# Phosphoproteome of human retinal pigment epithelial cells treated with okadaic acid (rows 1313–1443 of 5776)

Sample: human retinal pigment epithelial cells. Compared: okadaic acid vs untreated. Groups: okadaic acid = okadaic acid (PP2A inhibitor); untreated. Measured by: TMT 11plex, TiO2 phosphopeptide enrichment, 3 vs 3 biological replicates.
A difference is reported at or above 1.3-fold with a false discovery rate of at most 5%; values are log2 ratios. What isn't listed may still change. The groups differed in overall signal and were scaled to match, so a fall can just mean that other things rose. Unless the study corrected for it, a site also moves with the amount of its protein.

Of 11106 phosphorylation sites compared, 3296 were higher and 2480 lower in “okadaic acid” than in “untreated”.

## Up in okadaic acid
{"symbol": "KRT8", "residue": "S15", "accession": "P05787", "name": "Keratin, type II cytoskeletal 8", "log2 ratio": "+1.7"}
{"symbol": "AHNAK2", "residue": "S3408", "accession": "Q8IVF2", "name": "Protein AHNAK2", "log2 ratio": "+1.7"}
{"symbol": "MPZL1", "residue": "S260", "accession": "O95297", "name": "Myelin protein zero-like protein 1", "log2 ratio": "+1.7"}
{"symbol": "TP53BP1", "residue": "S598", "accession": "Q12888", "name": "TP53-binding protein 1", "log2 ratio": "+1.7"}
{"symbol": "DYNC1LI2", "residue": "T376", "accession": "O43237", "name": "Cytoplasmic dynein 1 light intermediate chain 2", "log2 ratio": "+1.7"}
{"symbol": "CDC37", "residue": "S300", "accession": "Q16543", "name": "Hsp90 co-chaperone Cdc37", "log2 ratio": "+1.7"}
{"symbol": "VIM", "residue": "S8", "accession": "P08670", "name": "Vimentin", "log2 ratio": "+1.7"}
{"symbol": "SPIN1", "residue": "S38", "accession": "Q9Y657", "name": "Spindlin-1", "log2 ratio": "+1.7"}
{"symbol": "PLK1", "residue": "S2", "accession": "P53350", "name": "Serine/threonine-protein kinase PLK1", "log2 ratio": "+1.7"}
{"symbol": "ANXA2/ANXA2P2", "residue": "S2 and/or T3", "accession": "P07355", "name": "Annexin A2", "log2 ratio": "+1.7"}
{"symbol": "BUB1", "residue": "S511", "accession": "O43683", "name": "Mitotic checkpoint serine/threonine-protein kinase BUB1", "log2 ratio": "+1.7"}
{"symbol": "KRT8", "residue": "S34", "accession": "P05787", "name": "Keratin, type II cytoskeletal 8", "log2 ratio": "+1.7"}
{"symbol": "CIRBP", "residue": "S130", "accession": "Q14011", "name": "Cold-inducible RNA-binding protein", "log2 ratio": "+1.7"}
{"symbol": "ZFP36L1", "residue": "S192", "accession": "Q07352", "name": "mRNA decay activator protein ZFP36L1", "log2 ratio": "+1.7"}
{"symbol": "EML3", "residue": "S197", "accession": "Q32P44", "name": "Echinoderm microtubule-associated protein-like 3", "log2 ratio": "+1.7"}
{"symbol": "PSMD4", "residue": "S266", "accession": "P55036", "name": "26S proteasome non-ATPase regulatory subunit 4", "log2 ratio": "+1.7"}
{"symbol": "NASP", "residue": "S189", "accession": "P49321", "name": "Nuclear autoantigenic sperm protein", "log2 ratio": "+1.7"}
{"symbol": "CARS1", "residue": "S305", "accession": "P49589", "name": "Cysteine--tRNA ligase, cytoplasmic", "log2 ratio": "+1.7"}
{"symbol": "SEPTIN9", "residue": "S96", "accession": "Q9UHD8", "name": "Septin-9", "log2 ratio": "+1.7"}
{"symbol": "ACIN1", "residue": "S210", "accession": "Q9UKV3", "name": "Apoptotic chromatin condensation inducer in the nucleus", "log2 ratio": "+1.7"}
{"symbol": "LBR", "residue": "S97", "accession": "Q14739", "name": "Delta(14)-sterol reductase LBR", "log2 ratio": "+1.7"}
{"symbol": "MORC3", "residue": "S546", "accession": "Q14149", "name": "MORC family CW-type zinc finger protein 3", "log2 ratio": "+1.7"}
{"symbol": "RAI14", "residue": "S235", "accession": "Q9P0K7", "name": "Ankycorbin", "log2 ratio": "+1.7"}
{"symbol": "PRKRA", "residue": "S22", "accession": "O75569", "name": "Interferon-inducible double-stranded RNA-dependent protein kinase activator A", "log2 ratio": "+1.7"}
{"symbol": "SUGT1", "residue": "T265", "accession": "Q9Y2Z0", "name": "Protein SGT1 homolog", "log2 ratio": "+1.7"}
{"symbol": "AHNAK2", "residue": "T727", "accession": "Q8IVF2", "name": "Protein AHNAK2", "log2 ratio": "+1.7"}
{"symbol": "PRKAA1", "residue": "T490", "accession": "Q13131", "name": "5'-AMP-activated protein kinase catalytic subunit alpha-1", "log2 ratio": "+1.7"}
{"symbol": "SEC16A", "residue": "S2042", "accession": "O15027", "name": "Protein transport protein Sec16A", "log2 ratio": "+1.7"}
{"symbol": "AIMP1", "residue": "S140", "accession": "Q12904", "name": "Aminoacyl tRNA synthase complex-interacting multifunctional protein 1", "log2 ratio": "+1.7"}
{"symbol": "TJP2", "residue": "T1027", "accession": "Q9UDY2", "name": "Tight junction protein 2", "log2 ratio": "+1.7"}
{"symbol": "LMNB1", "residue": "S404 and/or S406", "accession": "P20700", "name": "Lamin-B1", "log2 ratio": "+1.7"}
{"symbol": "TNKS1BP1", "residue": "S942", "accession": "Q9C0C2", "name": "182 kDa tankyrase-1-binding protein", "log2 ratio": "+1.7"}
{"symbol": "TRIM28", "residue": "T498", "accession": "Q13263", "name": "Transcription intermediary factor 1-beta", "log2 ratio": "+1.7"}
{"symbol": "CDK16", "residue": "S138", "accession": "Q00536", "name": "Cyclin-dependent kinase 16", "log2 ratio": "+1.7"}
{"symbol": "WASHC2A/WASHC2C", "residue": "S1328", "accession": "Q641Q2", "name": "WASH complex subunit 2A", "log2 ratio": "+1.7"}
{"symbol": "BRWD1", "residue": "T391", "accession": "Q9NSI6", "name": "Bromodomain and WD repeat-containing protein 1", "log2 ratio": "+1.7"}
{"symbol": "SPATS2L", "residue": "S135", "accession": "Q9NUQ6", "name": "SPATS2-like protein", "log2 ratio": "+1.7"}
{"symbol": "XIAP", "residue": "S5", "accession": "P98170", "name": "E3 ubiquitin-protein ligase XIAP", "log2 ratio": "+1.7"}
{"symbol": "MCM3AP", "residue": "S425", "accession": "O60318", "name": "Germinal-center associated nuclear protein", "log2 ratio": "+1.7"}
{"symbol": "AHNAK", "residue": "T5794", "accession": "Q09666", "name": "Neuroblast differentiation-associated protein AHNAK", "log2 ratio": "+1.7"}
{"symbol": "SLC39A7", "residue": "S293", "accession": "Q92504", "name": "Zinc transporter SLC39A7", "log2 ratio": "+1.7"}
{"symbol": "UBAP2L", "residue": "Y858", "accession": "Q14157", "name": "Ubiquitin-associated protein 2-like", "log2 ratio": "+1.7"}
{"symbol": "SRSF4", "residue": "S78", "accession": "Q08170", "name": "Serine/arginine-rich splicing factor 4", "log2 ratio": "+1.7"}
{"symbol": "CBL", "residue": "S526", "accession": "P22681", "name": "E3 ubiquitin-protein ligase CBL", "log2 ratio": "+1.7"}
{"symbol": "SEPTIN9", "residue": "T49", "accession": "Q9UHD8", "name": "Septin-9", "log2 ratio": "+1.7"}
{"symbol": "DDX17", "residue": "S64", "accession": "Q92841", "name": "Probable ATP-dependent RNA helicase DDX17", "log2 ratio": "+1.7"}
{"symbol": "STIM2", "residue": "S613", "accession": "Q9P246", "name": "Stromal interaction molecule 2", "log2 ratio": "+1.7"}
{"symbol": "KIAA1217", "residue": "S1668", "accession": "Q5T5P2", "name": "Sickle tail protein homolog", "log2 ratio": "+1.7"}
{"symbol": "ANKRD13D", "residue": "S601", "accession": "Q6ZTN6", "name": "Ankyrin repeat domain-containing protein 13D", "log2 ratio": "+1.7"}
{"symbol": "ARFGAP2", "residue": "S364", "accession": "Q8N6H7", "name": "ADP-ribosylation factor GTPase-activating protein 2", "log2 ratio": "+1.7"}
{"symbol": "KIAA1671", "residue": "S1757 and/or S1760", "accession": "Q9BY89", "name": "Uncharacterized protein KIAA1671", "log2 ratio": "+1.7"}
{"symbol": "FNDC3A", "residue": "S234", "accession": "Q9Y2H6", "name": "Fibronectin type-III domain-containing protein 3A", "log2 ratio": "+1.7"}
{"symbol": "TJP1", "residue": "S1276", "accession": "Q07157", "name": "Tight junction protein 1", "log2 ratio": "+1.7"}
{"symbol": "DDX3X", "residue": "S606", "accession": "O00571", "name": "ATP-dependent RNA helicase DDX3X", "log2 ratio": "+1.7"}
{"symbol": "PCM1", "residue": "S370", "accession": "Q15154", "name": "Pericentriolar material 1 protein", "log2 ratio": "+1.7"}
{"symbol": "PHKA2", "residue": "S735", "accession": "P46019", "name": "Phosphorylase b kinase regulatory subunit alpha, liver isoform", "log2 ratio": "+1.7"}
{"symbol": "SF3B2", "residue": "S171", "accession": "Q13435", "name": "Splicing factor 3B subunit 2", "log2 ratio": "+1.7"}
{"symbol": "AHNAK", "residue": "S2580", "accession": "Q09666", "name": "Neuroblast differentiation-associated protein AHNAK", "log2 ratio": "+1.7"}
{"symbol": "EEF2", "residue": "T59", "accession": "P13639", "name": "Elongation factor 2", "log2 ratio": "+1.7"}
{"symbol": "HNRNPA3", "residue": "S350", "accession": "P51991", "name": "Heterogeneous nuclear ribonucleoprotein A3", "log2 ratio": "+1.7"}
{"symbol": "WNK1", "residue": "S1208", "accession": "Q9H4A3", "name": "Serine/threonine-protein kinase WNK1", "log2 ratio": "+1.7"}
{"symbol": "HMGN1/HMGN4/HMGN2/…", "residue": "S25", "accession": "P05114", "name": "Non-histone chromosomal protein HMG-14", "log2 ratio": "+1.7"}
{"symbol": "HNRNPA0", "residue": "S88", "accession": "Q13151", "name": "Heterogeneous nuclear ribonucleoprotein A0", "log2 ratio": "+1.7"}
{"symbol": "DPYSL2", "residue": "S517", "accession": "Q16555", "name": "Dihydropyrimidinase-related protein 2", "log2 ratio": "+1.7"}
{"symbol": "EIF4B", "residue": "S263", "accession": "P23588", "name": "Eukaryotic translation initiation factor 4B", "log2 ratio": "+1.7"}
{"symbol": "AHNAK2", "residue": "S457", "accession": "Q8IVF2", "name": "Protein AHNAK2", "log2 ratio": "+1.7"}

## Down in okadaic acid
{"gene": "RANBP3", "residue": "S333", "accession": "Q9H6Z4", "name": "Ran-binding protein 3", "log2 ratio": -0.7}
{"gene": "TOP2B", "residue": "S1524", "accession": "Q02880", "name": "DNA topoisomerase 2-beta", "log2 ratio": -0.7}
{"gene": "SRRM1", "residue": "S748", "accession": "Q8IYB3", "name": "Serine/arginine repetitive matrix protein 1", "log2 ratio": -0.7}
{"gene": "NUCKS1", "residue": "S61", "accession": "Q9H1E3", "name": "Nuclear ubiquitous casein and cyclin-dependent kinase substrate 1", "log2 ratio": -0.7}
{"gene": "OTUD7B", "residue": "S464", "accession": "Q6GQQ9", "name": "OTU domain-containing protein 7B", "log2 ratio": -0.7}
{"gene": "ZC3H18", "residue": "T851", "accession": "Q86VM9", "name": "Zinc finger CCCH domain-containing protein 18", "log2 ratio": -0.7}
{"gene": "CHD2", "residue": "S1085 and/or T1089", "accession": "O14647", "name": "Chromodomain-helicase-DNA-binding protein 2", "log2 ratio": -0.7}
{"gene": "TOP2B", "residue": "S1461", "accession": "Q02880", "name": "DNA topoisomerase 2-beta", "log2 ratio": -0.7}
{"gene": "SCAF8", "residue": "S447", "accession": "Q9UPN6", "name": "SR-related and CTD-associated factor 8", "log2 ratio": -0.7}
{"gene": "LBR", "residue": "S71", "accession": "Q14739", "name": "Delta(14)-sterol reductase LBR", "log2 ratio": -0.7}
{"gene": "PDS5B", "residue": "T1381", "accession": "Q9NTI5", "name": "Sister chromatid cohesion protein PDS5 homolog B", "log2 ratio": -0.7}
{"gene": "MICAL1", "residue": "S875 and/or S876", "accession": "Q8TDZ2", "name": "[F-actin]-monooxygenase MICAL1", "log2 ratio": -0.7}
{"gene": "ACIN1", "residue": "S655", "accession": "Q9UKV3", "name": "Apoptotic chromatin condensation inducer in the nucleus", "log2 ratio": -0.7}
{"gene": "TPD52L2", "residue": "S166", "accession": "O43399", "name": "Tumor protein D54", "log2 ratio": -0.7}
{"gene": "SEC16A", "residue": "S342", "accession": "O15027", "name": "Protein transport protein Sec16A", "log2 ratio": -0.7}
{"gene": "H1-5", "residue": "T9", "accession": "P16401", "name": "Histone H1.5", "log2 ratio": -0.7}
{"gene": "FARP1", "residue": "S433", "accession": "Q9Y4F1", "name": "FERM, ARHGEF and pleckstrin domain-containing protein 1", "log2 ratio": -0.7}
{"gene": "CDC42EP1", "residue": "S350", "accession": "Q00587", "name": "Cdc42 effector protein 1", "log2 ratio": -0.7}
{"gene": "THRAP3", "residue": "S55", "accession": "Q9Y2W1", "name": "Thyroid hormone receptor-associated protein 3", "log2 ratio": -0.7}
{"gene": "SNX16", "residue": "S29", "accession": "P57768", "name": "Sorting nexin-16", "log2 ratio": -0.7}
{"gene": "MDC1", "residue": "T455", "accession": "Q14676", "name": "Mediator of DNA damage checkpoint protein 1", "log2 ratio": -0.7}
{"gene": "ARK2N", "residue": "S147", "accession": "Q96B23", "name": "Protein ARK2N", "log2 ratio": -0.7}
{"gene": "CEP131", "residue": "S105", "accession": "Q9UPN4", "name": "Centrosomal protein of 131 kDa", "log2 ratio": -0.7}
{"gene": "RRBP1", "residue": "S533", "accession": "Q9P2E9", "name": "Ribosome-binding protein 1", "log2 ratio": -0.7}
{"gene": "RPS6", "residue": "S242", "accession": "P62753", "name": "Small ribosomal subunit protein eS6", "log2 ratio": -0.7}
{"gene": "CHD1", "residue": "S215 and/or S216", "accession": "O14646", "name": "Chromodomain-helicase-DNA-binding protein 1", "log2 ratio": -0.7}
{"gene": "SRRM2", "residue": "S1542", "accession": "Q9UQ35", "name": "Serine/arginine repetitive matrix protein 2", "log2 ratio": -0.7}
{"gene": "PRP4K", "residue": "S277", "accession": "Q13523", "name": "Serine/threonine-protein kinase PRP4 homolog", "log2 ratio": -0.7}
{"gene": "DLC1", "residue": "S526", "accession": "Q96QB1", "name": "Rho GTPase-activating protein 7", "log2 ratio": -0.7}
{"gene": "CDK1/CDK2/CDK3", "residue": "Y15", "accession": "P06493", "name": "Cyclin-dependent kinase 1", "log2 ratio": -0.7}
{"gene": "ZMYND8", "residue": "S444", "accession": "Q9ULU4", "name": "MYND-type zinc finger-containing chromatin reader ZMYND8", "log2 ratio": -0.7}
{"gene": "TBC1D10B", "residue": "S132", "accession": "Q4KMP7", "name": "TBC1 domain family member 10B", "log2 ratio": -0.7}
{"gene": "ZNF609", "residue": "S560", "accession": "O15014", "name": "Zinc finger protein 609", "log2 ratio": -0.7}
{"gene": "UNC93B1", "residue": "S547 and/or S550", "accession": "Q9H1C4", "name": "Protein unc-93 homolog B1", "log2 ratio": -0.7}
{"gene": "SRRM2", "residue": "S972", "accession": "Q9UQ35", "name": "Serine/arginine repetitive matrix protein 2", "log2 ratio": -0.7}
{"gene": "GPATCH8", "residue": "S1014", "accession": "Q9UKJ3", "name": "G patch domain-containing protein 8", "log2 ratio": -0.7}
{"gene": "ATXN2", "residue": "S772", "accession": "Q99700", "name": "Ataxin-2", "log2 ratio": -0.7}
{"gene": "EIF4G3", "residue": "S1409", "accession": "O43432", "name": "Eukaryotic translation initiation factor 4 gamma 3", "log2 ratio": -0.7}
{"gene": "CUSTOS", "residue": "S138", "accession": "Q96C57", "name": "Protein CUSTOS", "log2 ratio": -0.7}
{"gene": "RPS27A", "residue": "T87", "accession": "P62979", "name": "Ubiquitin-ribosomal protein eS31 fusion protein", "log2 ratio": -0.7}
{"gene": "REPS1", "residue": "S162", "accession": "Q96D71", "name": "RalBP1-associated Eps domain-containing protein 1", "log2 ratio": -0.7}
{"gene": "BRD9", "residue": "S566", "accession": "Q9H8M2", "name": "Bromodomain-containing protein 9", "log2 ratio": -0.7}
{"gene": "DST", "residue": "S2553", "accession": "Q03001", "name": "Dystonin", "log2 ratio": -0.7}
{"gene": "UBAP2L", "residue": "S467", "accession": "Q14157", "name": "Ubiquitin-associated protein 2-like", "log2 ratio": -0.7}
{"gene": "ZNF800", "residue": "S647", "accession": "Q2TB10", "name": "Zinc finger protein 800", "log2 ratio": -0.7}
{"gene": "SLC34A3", "residue": "S72", "accession": "Q8N130", "name": "Sodium-dependent phosphate transport protein 2C", "log2 ratio": -0.7}
{"gene": "SQSTM1", "residue": "S332", "accession": "Q13501", "name": "Sequestosome-1", "log2 ratio": -0.7}
{"gene": "WRNIP1", "residue": "S75", "accession": "Q96S55", "name": "ATPase WRNIP1", "log2 ratio": -0.7}
{"gene": "LMNB1/LMNB2", "residue": "S395", "accession": "P20700", "name": "Lamin-B1", "log2 ratio": -0.7}
{"gene": "SAMD4A", "residue": "S420 and/or T424", "accession": "Q9UPU9", "name": "Protein Smaug homolog 1", "log2 ratio": -0.7}
{"gene": "GLYR1", "residue": "S122", "accession": "Q49A26", "name": "Cytokine-like nuclear factor N-PAC", "log2 ratio": -0.7}
{"gene": "ATP11C", "residue": "S1108", "accession": "Q8NB49", "name": "Phospholipid-transporting ATPase IG", "log2 ratio": -0.7}
{"gene": "SRRM1", "residue": "S450", "accession": "Q8IYB3", "name": "Serine/arginine repetitive matrix protein 1", "log2 ratio": -0.7}
{"gene": "SORBS2", "residue": "T860", "accession": "O94875", "name": "Sorbin and SH3 domain-containing protein 2", "log2 ratio": -0.7}
{"gene": "ACIN1", "residue": "S729", "accession": "Q9UKV3", "name": "Apoptotic chromatin condensation inducer in the nucleus", "log2 ratio": -0.7}
{"gene": "KIF23", "residue": "S902", "accession": "Q02241", "name": "Kinesin-like protein KIF23", "log2 ratio": -0.7}
{"gene": "MATR3", "residue": "S598", "accession": "P43243", "name": "Matrin-3", "log2 ratio": -0.7}
{"gene": "SURF2", "residue": "T190", "accession": "Q15527", "name": "Surfeit locus protein 2", "log2 ratio": -0.7}
{"gene": "ARHGAP21", "residue": "S1669", "accession": "Q5T5U3", "name": "Rho GTPase-activating protein 21", "log2 ratio": -0.7}
{"gene": "PML", "residue": "S403", "accession": "P29590", "name": "Protein PML", "log2 ratio": -0.7}
{"gene": "NUCKS1", "residue": "S58", "accession": "Q9H1E3", "name": "Nuclear ubiquitous casein and cyclin-dependent kinase substrate 1", "log2 ratio": -0.7}
{"gene": "NIPBL", "residue": "S2658", "accession": "Q6KC79", "name": "Nipped-B-like protein", "log2 ratio": -0.7}
{"gene": "FMN2", "residue": "S482", "accession": "Q9NZ56", "name": "Formin-2", "log2 ratio": -0.7}
{"gene": "CDH6", "residue": "Y781", "accession": "P55285", "name": "Cadherin-6", "log2 ratio": -0.7}
{"gene": "APC", "residue": "S1042", "accession": "P25054", "name": "Adenomatous polyposis coli protein", "log2 ratio": -0.6}